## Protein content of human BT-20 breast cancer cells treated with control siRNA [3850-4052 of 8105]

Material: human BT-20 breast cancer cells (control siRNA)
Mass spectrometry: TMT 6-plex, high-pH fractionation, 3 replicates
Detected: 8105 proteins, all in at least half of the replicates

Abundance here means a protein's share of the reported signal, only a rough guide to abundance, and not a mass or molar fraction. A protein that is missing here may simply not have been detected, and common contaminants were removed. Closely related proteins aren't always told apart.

3850. CAMSAP3, Calmodulin-regulated spectrin-associated protein 3: 47 ppm
3851. GPAT3, Glycerol-3-phosphate acyltransferase 3: 47 ppm
3852. DNAJB12, DnaJ (Hsp40) homolog, subfamily B, member 12, isoform CRA_c: 46 ppm
3853. ERAL1, GTPase Era, mitochondrial: 46 ppm
3854. DENND11, DENN domain-containing protein 11: 46 ppm
3855. TFAP2A, Transcription factor AP-2 alpha (Activating enhancer binding protein 2 alpha), isoform CRA_c: 46 ppm
3856. TRMU, Mitochondrial tRNA-specific 2-thiouridylase 1: 46 ppm
3857. ARMCX3, Armadillo repeat-containing X-linked protein 3: 46 ppm
3858. PRDM2, PR domain zinc finger protein 2: 46 ppm
3859. DNMT3A, DNA (cytosine-5)-methyltransferase 3A: 46 ppm
3860. USP13, Ubiquitin carboxyl-terminal hydrolase 13: 46 ppm
3861. PPFIA3, Liprin-alpha-3: 46 ppm
3862. LSM4, U6 snRNA-associated Sm-like protein LSm4: 46 ppm
3863. ACOT4, Peroxisomal succinyl-coenzyme A thioesterase: 46 ppm
3864. UBE2Q1, Ubiquitin-conjugating enzyme E2 Q1: 46 ppm
3865. SLC27A1, Long-chain fatty acid transport protein 1: 46 ppm
3866. MYL9, Myosin regulatory light polypeptide 9: 46 ppm
3867. DENND2B, DENN domain-containing protein 2B: 46 ppm
3868. GUF1, Translation factor GUF1, mitochondrial: 46 ppm
3869. FERMT1, Fermitin family homolog 1: 46 ppm
3870. REPIN1, DNA-binding protein REPIN1: 46 ppm
3871. DECR2, Peroxisomal 2,4-dienoyl-CoA reductase [(3E)-enoyl-CoA-producing]: 46 ppm
3872. DRAP1, Dr1-associated corepressor: 46 ppm
3873. MAN2A2, Alpha-mannosidase 2x: 46 ppm
3874. MMTAG2, Multiple myeloma tumor-associated protein 2: 46 ppm
3875. METTL14, N(6)-adenosine-methyltransferase non-catalytic subunit METTL14: 46 ppm
3876. PHACTR4, Phosphatase and actin regulator 4: 46 ppm
3877. UHRF2, E3 ubiquitin-protein ligase UHRF2: 46 ppm
3878. RMND5A, E3 ubiquitin-protein transferase RMND5A: 46 ppm
3879. MCMBP, Mini-chromosome maintenance complex-binding protein: 46 ppm
3880. ATRN, Attractin: 46 ppm
3881. QKI, KH domain-containing RNA-binding protein QKI: 46 ppm
3882. HMGN3, High mobility group nucleosome-binding domain-containing protein 3: 46 ppm
3883. NHP2, H/ACA ribonucleoprotein complex subunit 2: 46 ppm
3884. ZNF281, Zinc finger protein 281: 46 ppm
3885. ELF1, ETS-related transcription factor Elf-1: 46 ppm
3886. LRCH3, DISP complex protein LRCH3: 46 ppm
3887. TRAPPC11, Trafficking protein particle complex subunit 11: 46 ppm
3888. CYBC1, Cytochrome b-245 chaperone 1: 46 ppm
3889. SMARCAD1, SWI/SNF-related matrix-associated actin-dependent regulator of chromatin subfamily A containing DEAD/H box 1: 46 ppm
3890. MECOM, Histone-lysine N-methyltransferase MECOM: 46 ppm
3891. SUPV3L1, ATP-dependent RNA helicase SUPV3L1, mitochondrial: 46 ppm
3892. TSPYL1, Testis-specific Y-encoded-like protein 1: 46 ppm
3893. BCS1L, Mitochondrial chaperone BCS1: 46 ppm
3894. ADAT1, tRNA-specific adenosine deaminase 1: 46 ppm
3895. TNPO2, Transportin-2: 46 ppm
3896. CT45A2, Cancer/testis antigen family 45 member A2: 46 ppm
3897. GMPPB, Mannose-1-phosphate guanylyltransferase catalytic subunit beta: 45 ppm
3898. MARK3, MAP/microtubule affinity-regulating kinase 3: 45 ppm
3899. IGBP1, Immunoglobulin-binding protein 1: 45 ppm
3900. FBLN1, Fibulin-1: 45 ppm
3901. NDUFS8, NADH dehydrogenase [ubiquinone] iron-sulfur protein 8, mitochondrial: 45 ppm
3902. GPHN, Gephyrin: 45 ppm
3903. PRMT9, Protein arginine N-methyltransferase 9: 45 ppm
3904. FUNDC2, FUN14 domain-containing protein 2: 45 ppm
3905. KIAA1524, Protein CIP2A: 45 ppm
3906. PPP1R37, Protein phosphatase 1 regulatory subunit 37: 45 ppm
3907. ARAF, Serine/threonine-protein kinase A-Raf: 45 ppm
3908. MRPS14, Small ribosomal subunit protein uS14m: 45 ppm
3909. PRCP, Lysosomal Pro-X carboxypeptidase: 45 ppm
3910. CYLD, Ubiquitin carboxyl-terminal hydrolase CYLD: 45 ppm
3911. POGLUT1, Protein O-glucosyltransferase 1: 45 ppm
3912. DHX40, Probable ATP-dependent RNA helicase DHX40: 45 ppm
3913. ELF3, ETS-related transcription factor Elf-3: 45 ppm
3914. METTL16, RNA N(6)-adenosine-methyltransferase METTL16: 45 ppm
3915. TSSC1, Protein TSSC1: 45 ppm
3916. ERGIC2, Endoplasmic reticulum-Golgi intermediate compartment protein 2: 45 ppm
3917. VANGL1, Vang-like protein 1: 45 ppm
3918. ENDOD1, Endonuclease domain-containing 1 protein: 45 ppm
3919. FAU, Ubiquitin-like FUBI-ribosomal protein eS30 fusion protein: 45 ppm
3920. VPS26B, Vacuolar protein sorting-associated protein 26B: 45 ppm
3921. VPS4B, Vacuolar protein sorting-associated protein 4B: 45 ppm
3922. VEZT, Vezatin: 45 ppm
3923. ZFP91, E3 ubiquitin-protein ligase ZFP91: 45 ppm
3924. CMSS1, Protein CMSS1: 45 ppm
3925. RSPRY1, RING finger and SPRY domain-containing protein 1: 45 ppm
3926. CENPC, Centromere protein C: 45 ppm
3927. TMEM230, Transmembrane protein 230: 45 ppm
3928. RPP38, Ribonuclease P protein subunit p38: 45 ppm
3929. NAV2, Neuron navigator 2: 45 ppm
3930. TRMT61B, tRNA (adenine(58)-N(1))-methyltransferase, mitochondrial: 45 ppm
3931. SLC25A32, Solute carrier family 25 member 32: 45 ppm
3932. ADA, Adenosine deaminase: 45 ppm
3933. PTDSS1, Phosphatidylserine synthase 1: 45 ppm
3934. TMX2, Thioredoxin-related transmembrane protein 2: 45 ppm
3935. SLC39A10, Zinc transporter ZIP10: 45 ppm
3936. MYG1, MYG1 exonuclease: 45 ppm
3937. NEDD4L, E3 ubiquitin-protein ligase NEDD4-like: 45 ppm
3938. IGFBP5, Insulin-like growth factor-binding protein 5: 45 ppm
3939. RBM5, RNA-binding protein 5: 45 ppm
3940. RASSF2, Ras association domain-containing protein 2: 45 ppm
3941. FSAF1, 40S small subunit processome assembly factor 1: 45 ppm
3942. C15orf39, Uncharacterized protein C15orf39: 45 ppm
3943. CBL, E3 ubiquitin-protein ligase CBL: 45 ppm
3944. ZFPL1, Zinc finger protein-like 1: 45 ppm
3945. PITPNM1, Membrane-associated phosphatidylinositol transfer protein 1: 45 ppm
3946. STS, Steryl-sulfatase: 45 ppm
3947. BRPF1, Peregrin: 45 ppm
3948. C19orf53, Leydig cell tumor 10 kDa protein homolog: 45 ppm
3949. TTC19, Tetratricopeptide repeat protein 19, mitochondrial: 45 ppm
3950. MRPS10, Small ribosomal subunit protein uS10m: 45 ppm
3951. GTF2H2C, General transcription factor IIH subunit 2-like protein: 45 ppm
3952. PRPF38A, Pre-mRNA-splicing factor 38A: 45 ppm
3953. SP1, Transcription factor Sp1: 45 ppm
3954. ARHGEF10L, Rho guanine nucleotide exchange factor 10-like protein: 45 ppm
3955. TEX264, Testis-expressed protein 264: 45 ppm
3956. RGS3, Regulator of G-protein signaling 3: 45 ppm
3957. ELMOD2, ELMO domain-containing protein 2: 44 ppm
3958. GPATCH1, G patch domain-containing protein 1: 44 ppm
3959. OSTF1, Osteoclast-stimulating factor 1: 44 ppm
3960. MRI1, Methylthioribose-1-phosphate isomerase: 44 ppm
3961. ANKRD26, Uncharacterized protein: 44 ppm
3962. FRG1, Protein FRG1: 44 ppm
3963. MED4, Mediator of RNA polymerase II transcription subunit 4: 44 ppm
3964. STX8, Syntaxin-8: 44 ppm
3965. RAP1GDS1, Rap1 GTPase-GDP dissociation stimulator 1: 44 ppm
3966. ARHGEF40, Rho guanine nucleotide exchange factor 40: 44 ppm
3967. CCNB2, G2/mitotic-specific cyclin-B2: 44 ppm
3968. GPR89B, Golgi pH regulator B: 44 ppm
3969. AIFM2, Ferroptosis suppressor protein 1: 44 ppm
3970. ACTR8, Actin-related protein 8: 44 ppm
3971. RAB27A, Ras-related protein Rab-27A: 44 ppm
3972. CAVIN2, Caveolae-associated protein 2: 44 ppm
3973. LMBRD2, G-protein coupled receptor-associated protein LMBRD2: 44 ppm
3974. ORC2, Origin recognition complex subunit 2: 44 ppm
3975. TMEM106B, Transmembrane protein 106B: 44 ppm
3976. UBLCP1, Ubiquitin-like domain-containing CTD phosphatase 1: 44 ppm
3977. PXMP4, Peroxisomal membrane protein 4: 44 ppm
3978. TMEM63B, Mechanosensitive cation channel TMEM63B: 44 ppm
3979. STAT5B, Signal transducer and activator of transcription 5B: 44 ppm
3980. C1D, Nuclear nucleic acid-binding protein C1D: 44 ppm
3981. SYNGR2, Synaptogyrin-2: 44 ppm
3982. NDUFC2, NADH dehydrogenase [ubiquinone] 1 subunit C2: 44 ppm
3983. ANAPC4, Anaphase-promoting complex subunit 4: 44 ppm
3984. CCDC12, Coiled-coil domain containing 12, isoform CRA_a: 44 ppm
3985. PPP2R2A, Serine/threonine-protein phosphatase 2A 55 kDa regulatory subunit B alpha isoform: 44 ppm
3986. MYO5C, Unconventional myosin-Vc: 44 ppm
3987. GPC4, Glypican-4: 44 ppm
3988. TOP3B, DNA topoisomerase 3-beta-1: 44 ppm
3989. RBBP8NL, RBBP8 N-terminal-like protein: 44 ppm
3990. SMAD2, Mothers against decapentaplegic homolog 2: 44 ppm
3991. SPATA20, Spermatogenesis-associated protein 20: 44 ppm
3992. PBDC1, Protein PBDC1: 44 ppm
3993. POLR2G, DNA-directed RNA polymerase II subunit RPB7: 44 ppm
3994. IGFBP2, Insulin-like growth factor-binding protein 2: 44 ppm
3995. C2orf69, Mitochondrial protein C2orf69: 44 ppm
3996. GM2A, Ganglioside GM2 activator: 44 ppm
3997. NGLY1, Peptide-N(4)-(N-acetyl-beta-glucosaminyl)asparagine amidase: 44 ppm
3998. CELSR2, Cadherin EGF LAG seven-pass G-type receptor 2: 44 ppm
3999. H3-3A, Histone H3.3: 44 ppm
4000. PADI2, Protein-arginine deiminase type-2: 43 ppm
4001. SNAP47, Synaptosomal-associated protein 47: 43 ppm
4002. SLC1A4, Neutral amino acid transporter A: 43 ppm
4003. CASZ1, Zinc finger protein castor homolog 1: 43 ppm
4004. MRPL16, Large ribosomal subunit protein uL16m: 43 ppm
4005. SH2D4A, SH2 domain-containing protein 4A: 43 ppm
4006. TGFBRAP1, Transforming growth factor-beta receptor-associated protein 1: 43 ppm
4007. CLCN7, Chloride channel protein: 43 ppm
4008. MRPS11, Small ribosomal subunit protein uS11m: 43 ppm
4009. WDR45B, WD repeat domain phosphoinositide-interacting protein 3: 43 ppm
4010. GYG1, Glycogenin-1: 43 ppm
4011. MTFR1, Mitochondrial fission regulator 1: 43 ppm
4012. EBP, 3-beta-hydroxysteroid-Delta(8),Delta(7)-isomerase: 43 ppm
4013. C17orf75, Protein Njmu-R1: 43 ppm
4014. MYO9A, Unconventional myosin-IXa: 43 ppm
4015. PEX3, Peroxisomal biogenesis factor 3: 43 ppm
4016. TTC27, Tetratricopeptide repeat protein 27: 43 ppm
4017. CMC4, Cx9C motif-containing protein 4: 43 ppm
4018. RBM3, RNA-binding protein 3: 43 ppm
4019. MRPL10, Large ribosomal subunit protein uL10m: 43 ppm
4020. NGDN, Neuroguidin: 43 ppm
4021. PNKD, Probable thioesterase PNKD: 43 ppm
4022. MSTO1, Protein misato homolog 1: 43 ppm
4023. TRADD, Tumor necrosis factor receptor type 1-associated DEATH domain protein: 43 ppm
4024. AP1G2, AP-1 complex subunit gamma-like 2: 43 ppm
4025. TSPAN15, Tetraspanin-15: 43 ppm
4026. ACTBL2, Beta-actin-like protein 2: 43 ppm
4027. TMBIM1, Protein lifeguard 3: 43 ppm
4028. COQ3, Ubiquinone biosynthesis O-methyltransferase, mitochondrial: 43 ppm
4029. WDR77, Methylosome protein WDR77: 43 ppm
4030. CDYL2, Chromodomain Y-like protein 2: 43 ppm
4031. AKAP10, A-kinase anchor protein 10, mitochondrial: 43 ppm
4032. RTN2, Reticulon-2: 43 ppm
4033. BRK1, Protein BRICK1: 43 ppm
4034. BRAT1, Integrator complex assembly factor BRAT1: 43 ppm
4035. PIK3C3, Phosphatidylinositol 3-kinase catalytic subunit type 3: 43 ppm
4036. BIRC2, Baculoviral IAP repeat-containing protein 2: 42 ppm
4037. C2CD5, C2 domain-containing protein 5: 42 ppm
4038. ARFRP1, ADP-ribosylation factor-related protein 1: 42 ppm
4039. ACAD8, Isobutyryl-CoA dehydrogenase, mitochondrial: 42 ppm
4040. MRPS18A, Large ribosomal subunit protein mL66: 42 ppm
4041. CIAO2A, Cytosolic iron-sulfur assembly component 2A: 42 ppm
4042. SAAL1, Protein SAAL1: 42 ppm
4043. PGP, Glycerol-3-phosphate phosphatase: 42 ppm
4044. BTAF1, TATA-binding protein-associated factor 172: 42 ppm
4045. JMJD1C, Probable JmjC domain-containing histone demethylation protein 2C: 42 ppm
4046. CDCA2, Cell division cycle-associated protein 2: 42 ppm
4047. RBFOX2, RNA binding protein fox-1 homolog 2: 42 ppm
4048. SCAMP2, Secretory carrier-associated membrane protein 2: 42 ppm
4049. TMED3, Transmembrane emp24 domain-containing protein 3: 42 ppm
4050. MASTL, Serine/threonine-protein kinase greatwall: 42 ppm
4051. RABGAP1L, Rab GTPase-activating protein 1-like: 42 ppm
4052. CAAP1, Caspase activity and apoptosis inhibitor 1: 42 ppm